# Homo sapiens PHB2, Prohibitin-2 [Q99623] (entries 1 to 258 of 1290)

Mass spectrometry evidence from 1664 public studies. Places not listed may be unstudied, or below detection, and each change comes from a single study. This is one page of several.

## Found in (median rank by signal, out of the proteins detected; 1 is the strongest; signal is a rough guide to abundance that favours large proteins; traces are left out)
PEO1 cells: no. 19 of 6300 (1 study)
iPSC-derived cardioids: no. 21 of 4600 (1 study)
patient-derived tumoroids: no. 30 of 6600 (1 study)
NUGC-4 cells: no. 25 of 2300 (1 study)
MKN45 cells: no. 27 of 2400 (1 study)
MKL-1 cells (Homo sapiens with Merkel cell polyomavirus): no. 37 of 3900 (1 study)
Flp-In T-REx 293 cells: no. 55 of 8300 (1 study)
OV231 cells: no. 58 of 7200 (1 study)
temporal artery: no. 48 of 4200 (1 study)
KYSE-270 cells: no. 68 of 8300 (1 study)
occipital artery: no. 50 of 4200 (1 study)
H1299 cells: no. 67 of 7300 (3 studies, 28 to 180)
TT cells: no. 74 of 8100 (1 study)
proximal tubular epithelial cells: no. 69 of 6400 (1 study)
SU.86.86 cells: no. 79 of 7900 (1 study)
KM12 cells: no. 67 of 5500 (2 studies, 66 to 68)
RH36 cells: no. 59 of 4300 (1 study)
PSN1 cells: no. 89 of 8900 (1 study)
1411H cells: no. 44 of 2100 (1 study)
cultured cancer cells: no. 91 of 8300 (1 study)
iPSC-derived endothelial cells: no. 83 of 6700 (1 study)
IMR-90 cells: no. 89 of 7500 (1 study)
ChiPS4 cells: no. 64 of 3900 (1 study)
HMy2.C1R cells: no. 91 of 7700 (1 study)
N/TERT-1 keratinocytes: no. 86 of 6900 (1 study)
Huh7 cells (Homo sapiens with MERS coronavirus): no. 87 of 6900 (1 study)
RD cells: no. 96 of 7700 (2 studies, 59 to 130)
NCI-H23 cells: no. 81 of 5400 (2 studies, 16 to 150)
MEG-01 cells: no. 96 of 7300 (2 studies, 46 to 140)
bile duct: no. 77 of 4600 (1 study)
SF188 cells: no. 60 of 2800 (1 study)
KM12SM cells: no. 95 of 6700 (1 study)
kidney tubules: no. 83 of 5000 (1 study)
OMM2.3 cells: no. 69 of 3300 (1 study)
LGG275 astrocytoma cells: no. 89 of 5300 (1 study)
KM12C cells: no. 100 of 6800 (1 study)
293T cells (Homo sapiens with Severe acute respiratory syndrome coronavirus 2): no. 110 of 7600 (1 study)
LS1034 cells: no. 110 of 7900 (1 study)
H1944 cells: no. 66 of 2700 (1 study)
Purkinje cells: no. 76 of 3400 (1 study)
intervertebral disc (Homo sapiens with Mycobacterium tuberculosis): no. 49 of 1400 (1 study)
adrenal gland: no. 100 of 6300 (3 studies, 27 to 230)
astrocytes (Homo sapiens with Human immunodeficiency virus 1 with Severe acute respiratory syndrome coronavirus 2): no. 100 of 5600 (1 study)
MDA-MB-435 cells: no. 61 of 2000 (1 study)
Flp-In 293 cells: no. 120 of 7700 (1 study)
LS180 cells: no. 140 of 11000 (1 study)
C3A cells: no. 81 of 3400 (1 study)
KCNR cells: no. 130 of 8700 (1 study)
astrocytes (Homo sapiens with Severe acute respiratory syndrome coronavirus 2): no. 100 of 5600 (1 study)
SK-HEP-1 cells: no. 85 of 3600 (1 study)
skin tumor: no. 84 of 3500 (2 studies, 29 to 140)
Expi293F cells: no. 83 of 3400 (1 study)
CuFi-5 cells: no. 87 of 3700 (1 study)
jejunal enteroids: no. 120 of 6700 (1 study)
CA1 region of hippocampus: no. 100 of 5300 (1 study)
induced hepatocytes: no. 110 of 5900 (1 study)
MIA PaCa-2 cells: no. 100 of 5100 (13 studies, middle half 92 to 170)
endothelial colony forming cells: no. 130 of 8300 (1 study)
HepAD38 cells: no. 97 of 4400 (1 study)
H4 cells: no. 100 of 5100 (1 study)
T-REx-293 cells: no. 130 of 7100 (2 studies, 120 to 130)
cardiac organoids: no. 110 of 5200 (2 studies, 20 to 200)
differentiated neural progenitor cells: no. 120 of 5900 (1 study)
iPSC-derived cardiac cells: no. 120 of 6800 (1 study)
pancreatic cancer cells: no. 120 of 6300 (3 studies, 36 to 790)
HEK293A cells: no. 100 of 4400 (1 study)
valve interstitial cells: no. 140 of 7600 (1 study)
JHOC-5 cells: no. 130 of 6900 (2 studies, 53 to 200)
HSMM-C3 cells: no. 100 of 4100 (1 study)
AML blasts: no. 120 of 5800 (2 studies, 59 to 180)
iPSC-derived podocytes: no. 93 of 3400 (1 study)
perirhinal cortex: no. 110 of 4900 (1 study)
NCI-H660 cells: no. 160 of 9500 (1 study)
gastric cancer cell lines: no. 140 of 7500 (1 study)
Caco-2 cells: no. 110 of 4500 (7 studies, 72 to 1300)
jejunal enterocytes: no. 130 of 6200 (1 study)
enteroids: no. 130 of 6300 (1 study)
MAST109 cells: no. 150 of 8700 (1 study)
entorhinal cortex: no. 120 of 4800 (1 study)
HFE145 cells: no. 81 of 2400 (1 study)
H441 cells: no. 140 of 7600 (3 studies, 120 to 240)
BT-20 cells: no. 130 of 6000 (2 studies, 110 to 150)
HBLAK cells: no. 83 of 2400 (1 study)
BT12 cells: no. 83 of 2400 (1 study)
breast cell lines: no. 83 of 2300 (1 study)
brainstem organoids: no. 94 of 3000 (1 study)
ovarian tumor: no. 150 of 7300 (3 studies, 110 to 220)
trophectoderm-like cells: no. 160 of 8600 (1 study)
JeKo-1 cells: no. 130 of 5500 (1 study)
chronic lymphocytic leukemia cells: no. 110 of 3800 (3 studies, 51 to 130)
SW480 cells: no. 140 of 6500 (9 studies, middle half 93 to 150)
Mast97 cells: no. 160 of 8700 (1 study)
Huh7 cells (Homo sapiens with SARS coronavirus): no. 140 of 6500 (1 study)
LNCaP cells: no. 130 of 5000 (8 studies, middle half 88 to 150)
MD55A3 cells: no. 160 of 7700 (1 study)
A431 cells: no. 140 of 6200 (4 studies, 110 to 270)
SW1463 cells: no. 170 of 8600 (1 study)
osteosarcoma cells: no. 150 of 7100 (1 study)
prostate cancer organoids: no. 150 of 7100 (1 study)
MelJuSo cells: no. 130 of 5000 (2 studies, 120 to 140)
cortical organoids: no. 130 of 4800 (5 studies, 110 to 440)
diffuse intrinsic pontine glioma cells: no. 94 of 2600 (1 study)
H4 neuroglioma cells: no. 110 of 3500 (1 study)
SW620 cells: no. 130 of 5000 (6 studies, 93 to 270)
PLB-985 cells: no. 140 of 5900 (1 study)
CD4+ CAR-T cells: no. 130 of 5100 (1 study)
SK-N-SH cells: no. 110 of 3300 (1 study)
OVCAR-3 cells: no. 160 of 7300 (3 studies, 67 to 240)
bladder cancer cell lines: no. 130 of 4900 (1 study)
SH-SY5Y cells: no. 160 of 7100 (16 studies, middle half 140 to 230)
prostate cancer cells: no. 130 of 4500 (4 studies, 44 to 320)
ME-1 cells: no. 150 of 5800 (1 study)
CHLA-266 cells: no. 100 of 2700 (1 study)
giant cell tumor of bone cells: no. 160 of 7000 (1 study)
nasal epithelium ALI culture (Homo sapiens with Severe acute respiratory syndrome coronavirus 2): no. 130 of 4300 (1 study)
hepatic stellate cells: no. 160 of 6400 (1 study)
pericytes: no. 160 of 6500 (1 study)
NBL-S cells: no. 120 of 3900 (1 study)
placenta barrier model: no. 160 of 7000 (1 study)
UPMD2 cells: no. 110 of 3200 (1 study)
2102Ep cells: no. 110 of 3200 (1 study)
CD8+ T cell clones: no. 100 of 2800 (1 study)
PNT1A cells: no. 140 of 5300 (1 study)
neural stem cells: no. 180 of 8400 (2 studies, 150 to 210)
H1688 cells: no. 93 of 2200 (1 study)
RPMI-8226 cells: no. 140 of 4900 (3 studies, 120 to 450)
A375R cells: no. 150 of 5600 (1 study)
HEK293 Flp-In cells: no. 190 of 8400 (1 study)
rectal cancer: no. 130 of 4000 (1 study)
IMR-32 cells: no. 110 of 3200 (1 study)
MO3.13 cells: no. 88 of 1800 (4 studies, 32 to 240)
patient-derived glioblastoma cells: no. 130 of 4100 (1 study)
T-ALL cells: no. 140 of 4800 (2 studies, 70 to 220)
CD4+ T cells: no. 150 of 5200 (4 studies, 25 to 210)
Huh7 cells: no. 170 of 6500 (14 studies, middle half 84 to 230)
D283 Med cells: no. 210 of 9600 (1 study)
OE33 cells: no. 140 of 4600 (2 studies, 120 to 170)
SK-N-SH cells (Homo sapiens with West Nile virus): no. 120 of 3200 (1 study)
iPSC-derived skeletal muscle cells: no. 73 of 1200 (1 study)
RMG-1 cells: no. 110 of 2500 (1 study)
liver sinusoidal endothelial cells: no. 180 of 6800 (1 study)
liver spheroids: no. 130 of 3700 (2 studies, 77 to 180)
CD34+ hematopoietic stem/progenitor cells: no. 180 of 7000 (1 study)
HCT116 cells: no. 160 of 5100 (34 studies, middle half 110 to 190)
pancreatic duct-like organoids: no. 160 of 5200 (2 studies, 130 to 180)
22Rv1 cells: no. 160 of 5100 (9 studies, middle half 130 to 190)
tumor pericytes: no. 160 of 5600 (1 study)
peripheral blood leukemia cells: no. 160 of 5600 (3 studies, 140 to 180)
hepatocyte-like cells: no. 120 of 3300 (1 study)
A375 cells: no. 170 of 5800 (15 studies, middle half 130 to 240)
HEK293 cells: no. 160 of 5400 (53 studies, middle half 110 to 260)
limbal epithelial stem cells: no. 140 of 4100 (1 study)
DAOY cells: no. 170 of 5900 (2 studies, 100 to 240)
CaOV3 cells: no. 160 of 5000 (1 study)
A549 cells (Homo sapiens with Influenza A virus): no. 190 of 7100 (4 studies, 120 to 220)
jejunal mucosa: no. 180 of 6400 (1 study)
SK-MEL-147 cells: no. 200 of 8000 (1 study)
BLM cells: no. 200 of 7700 (1 study)
iPSC-derived neurons: no. 190 of 6800 (6 studies, 120 to 480)
HAP1 cells: no. 190 of 7000 (12 studies, middle half 160 to 230)
HepG2 cells: no. 170 of 5800 (21 studies, middle half 100 to 250)
hTERT-BJ-5ta fibroblasts: no. 110 of 2300 (1 study)
Calu-3 cells: no. 200 of 7400 (2 studies, 110 to 290)
pluripotent stem cells: no. 170 of 5600 (1 study)
UPMM3 cells: no. 130 of 3200 (1 study)
A1847 cells: no. 150 of 4400 (1 study)
colon goblet cells: no. 190 of 6800 (1 study)
293T cells: no. 170 of 5400 (2 studies, 110 to 230)
NLF cells: no. 140 of 3600 (1 study)
SK-MEL-2 cells: no. 190 of 6600 (1 study)
MDA-MB-231-LM2 cells: no. 170 of 5600 (1 study)
GSC456 glioblastoma stem cells: no. 190 of 7000 (1 study)
temporal cortex: no. 160 of 4800 (2 studies, 150 to 170)
HPNE cells: no. 160 of 4900 (1 study)
nasal epithelium ALI culture: no. 150 of 4300 (1 study)
SK-N-BE(2) cells: no. 190 of 6600 (2 studies, 140 to 240)
NUGC cells: no. 110 of 2200 (1 study)
ovarian carcinoma: no. 160 of 4400 (1 study)
BE(2)-C cells: no. 180 of 5400 (2 studies, 100 to 250)
LPS141 cells: no. 200 of 6600 (1 study)
OECM-1 cells: no. 200 of 6700 (1 study)
Merkel cell carcinoma xenograft tumor (Homo sapiens with Mus musculus): no. 250 of 11000 (1 study)
hepatocyte spheroids: no. 140 of 3200 (3 studies, 120 to 140)
SUM159PT cells: no. 180 of 5600 (6 studies, 78 to 230)
VM-Cub-1 cells: no. 120 of 2400 (1 study)
Ishikawa cells: no. 180 of 5400 (2 studies, 88 to 270)
HSC-6 cells: no. 140 of 3200 (1 study)
HFF-1 cells (Homo sapiens with Human betaherpesvirus 5): no. 170 of 5100 (1 study)
intrahepatic cholangiocarcinoma cell lines: no. 130 of 2700 (1 study)
olfactory neuroepithelial cells: no. 130 of 2900 (1 study)
HEK293T cells: no. 180 of 5100 (48 studies, middle half 140 to 330)
Huh7 xenograft tumor (Homo sapiens with Mus musculus): no. 160 of 4400 (1 study)
UPMM2 cells: no. 140 of 3000 (1 study)
gingival epithelial cells: no. 84 of 1100 (1 study)
peripheral blood AML blasts: no. 190 of 5500 (1 study)
induced pluripotent stem cells: no. 210 of 7000 (20 studies, middle half 130 to 260)
brain microvascular endothelial cells: no. 180 of 4900 (5 studies, 160 to 280)
RKO cells: no. 180 of 5200 (9 studies, middle half 150 to 190)
MV4-11 cells: no. 200 of 6300 (6 studies, 110 to 300)
left ventricle: no. 180 of 5000 (5 studies, 160 to 340)
A2780 cells: no. 200 of 6100 (4 studies, 160 to 350)
U1 cells (Homo sapiens with Human immunodeficiency virus 1): no. 200 of 6400 (1 study)
VCaP cells: no. 200 of 6300 (2 studies, 79 to 320)
induced neurons: no. 190 of 5900 (5 studies, 100 to 600)
MUTZ-3 cells: no. 160 of 4200 (1 study)
lung adenocarcinoma cells: no. 190 of 5600 (3 studies, 93 to 450)
Kasumi-1 cells: no. 180 of 5200 (2 studies, 170 to 200)
K562 cells: no. 200 of 5900 (23 studies, middle half 150 to 350)
ML-2 cells: no. 200 of 5800 (1 study)
KM12L4a cells: no. 190 of 5600 (1 study)
Ewing sarcoma cells: no. 220 of 7300 (1 study)
NT2 cells: no. 200 of 6100 (2 studies, 180 to 220)
A549 cells (Homo sapiens with Influenza B virus): no. 190 of 5300 (1 study)
amniotic fluid cells: no. 140 of 2700 (1 study)
A549 cells: no. 200 of 6200 (32 studies, middle half 160 to 300)
monocytes (Homo sapiens with Zika virus): no. 140 of 2800 (1 study)
WaGa cells (Homo sapiens with Merkel cell polyomavirus): no. 170 of 4200 (1 study)
embryonic stem cells: no. 220 of 7100 (6 studies, 60 to 960)
WM239A cells: no. 220 of 7200 (1 study)
B-ALL cells: no. 110 of 1800 (1 study)
MKN cells: no. 120 of 2200 (1 study)
primary hepatocytes: no. 190 of 4900 (3 studies, 140 to 230)
iPSC-derived midbrain progenitor cells: no. 220 of 6700 (1 study)
SeAx cells: no. 160 of 3500 (1 study)
prefrontal cortex: no. 190 of 5000 (2 studies, 170 to 200)
SD-1 cells: no. 200 of 5700 (1 study)
NCI-H2030 cells: no. 200 of 5600 (2 studies, 170 to 230)
OKF6/TERT1 cells: no. 170 of 4100 (1 study)
SK-N-SH cells (Homo sapiens with Japanese encephalitis virus): no. 150 of 3200 (1 study)
PL-21 cells: no. 200 of 5700 (1 study)
QH cells: no. 160 of 3500 (1 study)
LNCaP AI cells: no. 220 of 6700 (1 study)
Calu-3 cells (Homo sapiens with Severe acute respiratory syndrome coronavirus 2): no. 230 of 7400 (4 studies, 160 to 550)
sensorimotor cortex: no. 150 of 3200 (1 study)
KG-1 cells: no. 210 of 6000 (1 study)
pancreatic neuroendocrine neoplasm: no. 230 of 7000 (1 study)
intestinal epithelial cell monolayers: no. 200 of 5500 (1 study)
U2OS cells: no. 190 of 4800 (20 studies, middle half 130 to 340)
myocardium: no. 150 of 2800 (1 study)
OVSAHO cells: no. 190 of 5000 (1 study)
iPSC-derived cardiomyocyte differentiation culture: no. 180 of 4400 (1 study)
143B cells: no. 190 of 4500 (1 study)
H460 cells: no. 190 of 4800 (2 studies, 110 to 270)
liver: no. 190 of 4700 (21 studies, middle half 150 to 370)
PeTa cells: no. 170 of 3700 (1 study)
UM-UC-3 cells: no. 180 of 4100 (2 studies, 170 to 190)
1321N1 cells: no. 290 of 11000 (1 study)
bone marrow mesenchymal stem cells: no. 180 of 4000 (3 studies, 110 to 200)
SIG-M5 cells: no. 210 of 5800 (1 study)
differentiated neurons: no. 160 of 3200 (1 study)
glioblastoma stem cells: no. 150 of 2900 (2 studies, 60 to 240)
MM.1S cells: no. 210 of 5600 (8 studies, middle half 200 to 240)
451Lu cells: no. 180 of 4000 (1 study)
DLD-1 cells: no. 170 of 3800 (9 studies, middle half 170 to 240)
cerebral organoids: no. 210 of 5400 (9 studies, middle half 140 to 270)
HT-1080 cells: no. 200 of 5000 (5 studies, 120 to 250)
SaOS-2 cells: no. 240 of 7000 (1 study)
hepatocytes: no. 170 of 3500 (7 studies, 120 to 210)